## Cerebellum versus hippocampus synaptic membrane proteins in male mice (1 to 238 of 1433)

This compares synaptic junction membranes enriched from the cerebellum with those from the hippocampus of 6-week-old male C57BL/6J mice. The fractions were prepared by sucrose step-gradient ultracentrifugation from pooled tissue and quantified by label-free data-independent mass spectrometry. The two regions differ greatly in their neuron types: the cerebellum is dominated by granule cells and Purkinje cells, and the hippocampus by pyramidal and dentate granule neurons.

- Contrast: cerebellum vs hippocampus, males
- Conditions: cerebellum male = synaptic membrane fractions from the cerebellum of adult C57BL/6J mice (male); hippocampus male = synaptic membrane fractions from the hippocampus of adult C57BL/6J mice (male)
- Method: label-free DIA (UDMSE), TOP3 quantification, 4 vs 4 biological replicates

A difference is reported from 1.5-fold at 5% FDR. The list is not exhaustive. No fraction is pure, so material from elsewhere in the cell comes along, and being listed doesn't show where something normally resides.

Of 2953 proteins tested, 777 were higher and 656 lower in “cerebellum male” than in “hippocampus male”.

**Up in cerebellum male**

| Gene | Protein | Fold | Replicates agreeing |
| --- | --- | --- | --- |
| Slc1a6 | Excitatory amino acid transporter 4 | 84× | 4/4 |
| Ca8 | Carbonic anhydrase-related protein | 32× | 4/4 |
| Pvalb | Parvalbumin alpha | 27× | 4/4 |
| Grid2ip | Delphilin | 20× | 4/4 |
| Calb2 | Calretinin | 19× | 4/4 |
| H1-1 | Histone H1.1 | 18× | 4/4 |
| Cep76 | Centrosomal protein of 76 kDa | 17× | 4/4 |
| Ctnna3 | Catenin alpha-3 | 16× | 4/4 |
| Homer3 | Homer protein homolog 3 | 14× | 4/4 |
| Hdgf | Hepatoma-derived growth factor | 13× | 4/4 |
| Opalin | Opalin | 12× | 2/2 |
| Atp2a3 | Sarcoplasmic/endoplasmic reticulum calcium ATPase 3 | 12× | 4/4 |
| Cbx3 | Chromobox protein homolog 3 | 12× | 4/4 |
| Vat1l | Synaptic vesicle membrane protein VAT-1 homolog-like | 11× | 4/4 |
| Kcnc3 | Voltage-gated potassium channel KCNC3 | 11× | 4/4 |
| Arhgef33 | Rho guanine nucleotide exchange factor 33 | 11× | 4/4 |
| H2bu2 | H2B.U histone 2 | 9.7× | 4/4 |
| Tpm4 | Tropomyosin alpha-4 chain | 9.6× | 4/4 |
| Rida | 2-iminobutanoate/2-iminopropanoate deaminase | 9.4× | 4/4 |
| Hnrnpc | Heterogeneous nuclear ribonucleoproteins C1/C2 | 9.2× | 4/4 |
| Dek | Protein DEK | 8.8× | 4/4 |
| Syt2 | Synaptotagmin-2 | 8.8× | 4/4 |
| Cbln3 | Cerebellin-3 | 8.8× | 4/4 |
| H1-4 | Histone H1.4 | 8.4× | 4/4 |
| Lyn | Tyrosine-protein kinase Lyn | 8.2× | 4/4 |
| Sri | Sorcin | 8.2× | 4/4 |
| Septin4 | Septin-4 | 8.2× | 4/4 |
| Calb1 | Calbindin | 8.1× | 4/4 |
| Grm1 | Metabotropic glutamate receptor 1 | 7.9× | 4/4 |
| Ca4 | Carbonic anhydrase 4 | 7.6× | 4/4 |
| Grm4 | Metabotropic glutamate receptor 4 | 7.5× | 4/4 |
| Unc13c | Protein unc-13 homolog C | 6.9× | 4/4 |
| Ppp1cc | Serine/threonine-protein phosphatase PP1-gamma catalytic subunit | 6.8× | 4/4 |
| H1-5 | Histone H1.5 | 6.8× | 4/4 |
| Nipbl | Nipped-B-like protein | 6.5× | 4/4 |
| Cdc42ep4 | Cdc42 effector protein 4 | 6.5× | 4/4 |
| Ddt | D-dopachrome decarboxylase | 6.4× | 4/4 |
| Cacna1d | Voltage-dependent L-type calcium channel subunit alpha-1D | 6.4× | 4/4 |
| Slc20a2 | Sodium-dependent phosphate transporter 2 | 6.4× | 4/4 |
| Lgi3 | Leucine-rich repeat LGI family member 3 | 6.2× | 4/4 |
| Asph | Aspartyl/asparaginyl beta-hydroxylase | 6.1× | 4/4 |
| Ctbp2 | C-terminal-binding protein 2 | 5.8× | 4/4 |
| Atp1b3 | Sodium/potassium-transporting ATPase subunit beta-3 | 5.8× | 4/4 |
| Clic1 | Chloride intracellular channel protein 1 | 5.8× | 4/4 |
| Anp32a | Acidic leucine-rich nuclear phosphoprotein 32 family member A | 5.7× | 4/4 |
| Dstn | Destrin | 5.7× | 4/4 |
| Apex1 | DNA repair nuclease/redox regulator APEX1 | 5.7× | 4/4 |
| Ppp1r16b | Protein phosphatase 1 regulatory inhibitor subunit 16B | 5.6× | 4/4 |
| Lxn | Latexin | 5.5× | 4/4 |
| Stk24 | Serine/threonine-protein kinase 24 | 5.4× | 4/4 |
| Akap12 | A-kinase anchor protein 12 | 5.4× | 4/4 |
| Nav3 | Neuron navigator 3 | 5.4× | 4/4 |
| Rps6ka5 | Ribosomal protein S6 kinase alpha-5 | 5.4× | 4/4 |
| Srgap1 | SLIT-ROBO Rho GTPase-activating protein 1 | 5.4× | 4/4 |
| Metap2 | Methionine aminopeptidase 2 | 5.4× | 4/4 |
| Tppp3 | Tubulin polymerization-promoting protein family member 3 | 5.3× | 4/4 |
| Lin7a | Protein lin-7 homolog A | 5.3× | 4/4 |
| Micos13 | MICOS complex subunit MIC13 | 5.2× | 4/4 |
| Klc1 | Kinesin light chain 1 | 5.2× | 4/4 |
| Pds5b | Sister chromatid cohesion protein PDS5 homolog B | 5.2× | 4/4 |
| Cpne2 | Copine-2 | 5.2× | 4/4 |
| Dner | Delta and Notch-like epidermal growth factor-related receptor | 5.1× | 4/4 |
| Luc7l2 | Putative RNA-binding protein Luc7-like 2 | 5.1× | 4/4 |
| Ddx39b | Spliceosome RNA helicase Ddx39b | 5.1× | 4/4 |
| Myef2 | Myelin expression factor 2 | 5× | 4/4 |
| Nme1 | Nucleoside diphosphate kinase A | 5× | 4/4 |
| Cacng7 | Voltage-dependent calcium channel gamma-7 subunit | 4.9× | 4/4 |
| Grid2 | Glutamate receptor ionotropic, delta-2 | 4.9× | 4/4 |

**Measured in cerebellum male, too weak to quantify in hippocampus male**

| Symbol | Name | Replicates detected |
| --- | --- | --- |
| Gabra6 | Gamma-aminobutyric acid receptor subunit alpha-6 | 4/4 |
| Pcp2 | Purkinje cell protein 2 | 4/4 |
| Cbln1 | Cerebellin-1 | 4/4 |
| Mrgprf | Mas-related G-protein coupled receptor member F | 4/4 |
| Ppme1 | Protein phosphatase methylesterase 1 | 4/4 |
| Chn2 | Beta-chimaerin | 4/4 |
| Cpne9 | Copine-9 | 4/4 |
| Plekhd1 | Pleckstrin homology domain-containing family D member 1 | 4/4 |
| Cdh15 | Cadherin-15 | 4/4 |
| Xkr7 | XK-related protein 7 | 4/4 |
| Ppp1r17 | Protein phosphatase 1 regulatory subunit 17 | 4/4 |
| Hsd11b1 | 11-beta-hydroxysteroid dehydrogenase 1 | 4/4 |
| Ube2v2 | Ubiquitin-conjugating enzyme E2 variant 2 | 4/4 |
| Kiaa1210 | Acrosomal protein KIAA1210 | 4/4 |
| Ssbp1 | Single-stranded DNA-binding protein, mitochondrial | 4/4 |
| Pspc1 | Paraspeckle component 1 | 4/4 |
| Sephs1 | Selenide, water dikinase 1 | 4/4 |
| Sgpl1 | Sphingosine-1-phosphate lyase 1 | 4/4 |
| Sparc | SPARC | 4/4 |
| Hapln4 | Hyaluronan and proteoglycan link protein 4 | 4/4 |
| Cryzl2 | Quinone oxidoreductase-like protein 2 | 4/4 |
| Mtss1 | Protein MTSS 1 | 4/4 |
| Slc12a4 | Solute carrier family 12 member 4 | 4/4 |
| Clic4 | Chloride intracellular channel protein 4 | 4/4 |
| Rps10 | Small ribosomal subunit protein eS10 | 4/4 |
| Git2 | ARF GTPase-activating protein GIT2 | 4/4 |
| Trpc3 | Short transient receptor potential channel 3 | 4/4 |
| Eif3d | Eukaryotic translation initiation factor 3 subunit D | 4/4 |
| Son | Protein SON | 4/4 |
| Ptp4a1 | Protein tyrosine phosphatase type IVA 1 | 4/4 |
| Nup188 | Nucleoporin NUP188 | 4/4 |
| Etf1 | Eukaryotic peptide chain release factor subunit 1 | 4/4 |
| Rsu1 | Ras suppressor protein 1 | 4/4 |
| Aimp2 | Aminoacyl tRNA synthase complex-interacting multifunctional protein 2 | 4/4 |
| Skint5 | Selection and upkeep of intraepithelial T-cells protein 5 | 4/4 |
| Arap1 | Arf-GAP with Rho-GAP domain, ANK repeat and PH domain-containing protein 1 | 4/4 |
| Mtnd1 | NADH-ubiquinone oxidoreductase chain 1 | 4/4 |
| Dnmt3a | DNA (cytosine-5)-methyltransferase 3A | 4/4 |
| Macrod1 | ADP-ribose glycohydrolase MACROD1 | 4/4 |
| Dhx15 | ATP-dependent RNA helicase DHX15 | 4/4 |
| Septin1 | Septin-1 | 4/4 |
| Rprd1b | Regulation of nuclear pre-mRNA domain-containing protein 1B | 4/4 |
| Lrp2 | Low-density lipoprotein receptor-related protein 2 | 4/4 |
| Cfap54 | Cilia- and flagella-associated protein 54 | 4/4 |
| Dctn3 | Dynactin subunit 3 | 4/4 |
| Rps15 | Small ribosomal subunit protein uS19 | 4/4 |
| Raly | RNA-binding protein Raly | 4/4 |
| Folh1 | Glutamate carboxypeptidase 2 | 4/4 |
| Pde1c | Dual specificity calcium/calmodulin-dependent 3',5'-cyclic nucleotide phosphodiesterase 1C | 4/4 |
| Dnmt1 | DNA (cytosine-5)-methyltransferase 1 | 4/4 |
| Prkg1 | cGMP-dependent protein kinase 1 | 4/4 |
| Sh3glb1 | Endophilin-B1 | 4/4 |
| Dhdh | Trans-1,2-dihydrobenzene-1,2-diol dehydrogenase | 4/4 |
| Mtrex | Exosome RNA helicase MTR4 | 4/4 |
| Sar1b | Small COPII coat GTPase SAR1B | 4/4 |
| Eci3 | Enoyl-CoA delta isomerase 3, peroxisomal | 4/4 |
| Cyp2s1 | Cytochrome P450 2S1 | 4/4 |
| Fn3k | Fructosamine-3-kinase | 4/4 |
| Cmpk2 | UMP-CMP kinase 2, mitochondrial | 4/4 |
| Pgap1 | GPI inositol-deacylase | 4/4 |
| Cul5 | Cullin-5 | 4/4 |
| Znfx1 | NFX1-type zinc finger-containing protein 1 | 4/4 |
| Gna12 | Guanine nucleotide-binding protein subunit alpha-12 | 4/4 |
| Tbc1d4 | TBC1 domain family member 4 | 4/4 |
| Ccdc175 | Coiled-coil domain-containing protein 175 | 4/4 |
| Tmem132a | Transmembrane protein 132A | 4/4 |
| Hspg2 | Basement membrane-specific heparan sulfate proteoglycan core protein | 4/4 |
| Psmb5 | Proteasome subunit beta type-5 | 4/4 |
| Tp53bp1 | TP53-binding protein 1 | 4/4 |

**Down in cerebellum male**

| Gene | Protein | Fold | Replicates agreeing |
| --- | --- | --- | --- |
| Synpo | Synaptopodin | 36× | 4/4 |
| Gatm | Glycine amidinotransferase, mitochondrial | 24× | 4/4 |
| Ehd2 | EH domain-containing protein 2 | 22× | 2/2 |
| Ak5 | Adenylate kinase isoenzyme 5 | 20× | 4/4 |
| Cpne6 | Copine-6 | 19× | 4/4 |
| Adgra1 | Adhesion G protein-coupled receptor A1 | 18× | 2/2 |
| Akap5 | A-kinase anchor protein 5 | 18× | 4/4 |
| Trappc14 | Trafficking protein particle complex subunit 14 | 18× | 4/4 |
| Rimbp2 | RIMS-binding protein 2 | 15× | 4/4 |
| Hpca | Neuron-specific calcium-binding protein hippocalcin | 14× | 4/4 |
| Lingo1 | Leucine-rich repeat and immunoglobulin-like domain-containing nogo receptor-interacting protein 1 | 14× | 4/4 |
| Elfn2 | Protein phosphatase 1 regulatory subunit 29 | 14× | 4/4 |
| Tanc2 | Protein TANC2 | 13× | 4/4 |
| Stx1a | Syntaxin-1A | 13× | 4/4 |
| Arhgef2 | Rho guanine nucleotide exchange factor 2 | 13× | 4/4 |
| Cep162 | Centrosomal protein of 162 kDa | 12× | 4/4 |
| Adgrb2 | Adhesion G protein-coupled receptor B2 | 12× | 4/4 |
| Ide | Insulin-degrading enzyme | 12× | 3/3 |
| Psd | PH and SEC7 domain-containing protein 1 | 12× | 4/4 |
| Septin9 | Septin-9 | 11× | 4/4 |
| Ly6h | Lymphocyte antigen 6H | 11× | 4/4 |
| Dlgap2 | Disks large-associated protein 2 | 10× | 4/4 |
| Cpox | Oxygen-dependent coproporphyrinogen-III oxidase, mitochondrial | 10× | 4/4 |
| Syngap1 | Ras/Rap GTPase-activating protein SynGAP | 10× | 4/4 |
| Cdh11 | Cadherin-11 | 9.8× | 4/4 |
| Rab3b | Ras-related protein Rab-3B | 9.8× | 4/4 |
| Septin14 | Septin-14 | 9.7× | 4/4 |
| Shisa9 | Protein shisa-9 | 9.6× | 4/4 |
| Arhgap33 | Rho GTPase-activating protein 33 | 9.6× | 4/4 |
| Anks1b | Ankyrin repeat and sterile alpha motif domain-containing protein 1B | 9.6× | 4/4 |
| mt-Nd2 | NADH-ubiquinone oxidoreductase chain 2 | 9.5× | 4/4 |
| Ildr2 | Immunoglobulin-like domain-containing receptor 2 | 9.4× | 4/4 |
| Grin2a | Glutamate receptor ionotropic, NMDA 2A | 9.3× | 4/4 |
| Zfp292 | Zinc finger protein 292 | 9.2× | 3/3 |
| Grin2b | Glutamate receptor ionotropic, NMDA 2B | 9.1× | 4/4 |
| Icam5 | Intercellular adhesion molecule 5 | 8.9× | 4/4 |
| Sipa1l1 | Signal-induced proliferation-associated 1-like protein 1 | 8.9× | 4/4 |
| Erc2 | ERC protein 2 | 8.9× | 4/4 |
| Grm7 | Metabotropic glutamate receptor 7 | 8.5× | 4/4 |
| Pde2a | cGMP-dependent 3',5'-cyclic phosphodiesterase | 8.1× | 4/4 |
| Sorbs2 | Sorbin and SH3 domain-containing protein 2 | 7.9× | 4/4 |
| Robo2 | Roundabout homolog 2 | 7.8× | 3/3 |
| Kcnb1 | Potassium voltage-gated channel subfamily B member 1 | 7.8× | 4/4 |
| Ep300 | Histone acetyltransferase p300 | 7.8× | 4/4 |
| Epha4 | Ephrin type-A receptor 4 | 7.7× | 4/4 |
| Adcy2 | Adenylate cyclase type 2 | 7.7× | 3/3 |
| Cacnb3 | Voltage-dependent L-type calcium channel subunit beta-3 | 7.7× | 4/4 |
| Grm5 | Metabotropic glutamate receptor 5 | 7.5× | 4/4 |
| Nlgn1 | Neuroligin-1 | 7.4× | 2/2 |
| Helz2 | 3'-5' exoribonuclease HELZ2 | 7× | 4/4 |
| Cacnb2 | Voltage-dependent L-type calcium channel subunit beta-2 | 6.9× | 2/2 |
| Camk2a | Calcium/calmodulin-dependent protein kinase type II subunit alpha | 6.9× | 4/4 |
| Fam81a | Protein FAM81A | 6.8× | 4/4 |
| Homer1 | Homer protein homolog 1 | 6.8× | 4/4 |
| Adgrb3 | Adhesion G protein-coupled receptor B3 | 6.7× | 4/4 |
| Gabra4 | Gamma-aminobutyric acid receptor subunit alpha-4 | 6.7× | 4/4 |
| Astn1 | Astrotactin-1 | 6.7× | 4/4 |
| Cdh10 | Cadherin-10 | 6.6× | 3/3 |
| Matk | Megakaryocyte-associated tyrosine-protein kinase | 6.6× | 2/2 |
| Ptk2b | Protein-tyrosine kinase 2-beta | 6.6× | 2/2 |
| Ngef | Ephexin-1 | 6.4× | 4/4 |
| Agap2 | Arf-GAP with GTPase, ANK repeat and PH domain-containing protein 2 | 6.3× | 4/4 |
| Adgrb1 | Adhesion G protein-coupled receptor B1 | 6.2× | 4/4 |
| Arhgap39 | Rho GTPase-activating protein 39 | 6.2× | 4/4 |
| Srr | Serine racemase | 6.1× | 4/4 |
| Camkv | CaM kinase-like vesicle-associated protein | 6.1× | 4/4 |
| Lrrc7 | Leucine-rich repeat-containing protein 7 | 6× | 4/4 |
| Mroh2b | Maestro heat-like repeat-containing protein family member 2B | 6× | 3/3 |

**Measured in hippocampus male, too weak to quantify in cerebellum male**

| Symbol | Protein name | Replicates detected |
| --- | --- | --- |
| Gvin1 | Interferon-induced very large GTPase 1 | 4/4 |
| Lypd1 | Ly6/PLAUR domain-containing protein 1 | 4/4 |
| Gabra5 | Gamma-aminobutyric acid receptor subunit alpha-5 | 4/4 |
| Nrp1 | Neuropilin-1 | 4/4 |
| Homer2 | Homer protein homolog 2 | 4/4 |
| Lingo2 | Leucine-rich repeat and immunoglobulin-like domain-containing nogo receptor-interacting protein 2 | 4/4 |
| Scn3b | Sodium channel regulatory subunit beta-3 | 4/4 |
| Plxnd1 | Plexin-D1 | 4/4 |
| Afg3l1 | Mitochondrial inner membrane m-AAA protease component AFG3L1 | 4/4 |
| Rgs14 | Regulator of G-protein signaling 14 | 4/4 |
| Neto1 | Neuropilin and tolloid-like protein 1 | 4/4 |
| Pygl | Glycogen phosphorylase, liver form | 4/4 |
| Cdh9 | Cadherin-9 | 4/4 |
| Fibcd1 | Fibrinogen C domain-containing protein 1 | 4/4 |
| Spata2l | Spermatogenesis-associated protein 2-like protein | 4/4 |
| Elfn1 | Protein ELFN1 | 4/4 |
| Jcad | Junctional cadherin 5-associated protein | 4/4 |
| Sdk2 | Protein sidekick-2 | 4/4 |
| Kcnj4 | Inward rectifier potassium channel 4 | 4/4 |
| Dkk3 | Dickkopf-related protein 3 | 4/4 |
| Ddn | Dendrin | 4/4 |
| Rpl10l | Large ribosomal subunit protein uL16-like | 4/4 |
| Grik5 | Glutamate receptor ionotropic, kainate 5 | 4/4 |
| Kcna4 | Potassium voltage-gated channel subfamily A member 4 | 4/4 |
| Lrrc4c | Leucine-rich repeat-containing protein 4C | 4/4 |
| Rin1 | Ras and Rab interactor 1 | 4/4 |
| Gfra1 | GDNF family receptor alpha-1 | 4/4 |
| Sh2d5 | SH2 domain-containing protein 5 | 4/4 |
| Kcnb2 | Potassium voltage-gated channel subfamily B member 2 | 4/4 |
| Slc30a3 | Probable proton-coupled zinc antiporter SLC30A3 | 4/4 |
| Ankrd17 | Ankyrin repeat domain-containing protein 17 | 4/4 |
| Dcx | Neuronal migration protein doublecortin | 4/4 |
| Sub1 | Activated RNA polymerase II transcriptional coactivator p15 | 4/4 |

Higher in the cerebellum are Purkinje-cell proteins (Pcp2, Ca8, Slc1a6, delphilin, Homer3, Ppp1r17) and granule-cell proteins (the GABA-A alpha-6 subunit and cerebellins 1 and 3). Higher in the hippocampus are hippocalcin, the GABA-A alpha-5 subunit, Rgs14, Neto1 and synaptopodin. Histones and other nuclear proteins are also raised in the cerebellum, likely reflecting its dense granule-cell nuclei rather than a synaptic difference.